Title: Rhodotorula toruloides Hexaprenyl-diphosphate synthase (RHTO_00464)

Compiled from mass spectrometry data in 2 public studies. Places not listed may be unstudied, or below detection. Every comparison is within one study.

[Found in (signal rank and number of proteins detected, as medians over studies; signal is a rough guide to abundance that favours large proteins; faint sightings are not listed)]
• cultured cells | rank 1100 of 2000 (1 study)

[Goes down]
• Rhodotorula toruloides cells grown on xylose in batch bioreactors | 168 h late stationary phase vs 48 h exponential phase | quantified only in Reference 48 h (n=3)
• Rhodotorula toruloides CCT 7815 cells grown in batch bioreactors in chemically defined mineral medium | xylose vs glucose as carbon source, exponential phase | 8.6-fold (n=2)